erg25 (C-4 methylsterol oxidase erg25) in Schizosaccharomyces pombe

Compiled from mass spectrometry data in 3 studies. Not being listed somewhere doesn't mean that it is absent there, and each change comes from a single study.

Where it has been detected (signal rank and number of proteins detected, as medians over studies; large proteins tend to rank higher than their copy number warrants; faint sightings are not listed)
- cultured cells [rank 780 of 3000 (2 studies, 760 to 800)]

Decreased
- Schizosaccharomyces pombe whole-cell lysates; phosphate-free medium for 12 h vs before starvation: 1.5x
- Schizosaccharomyces pombe whole-cell lysates; phosphate-free medium for 24 h vs before starvation: 2.1x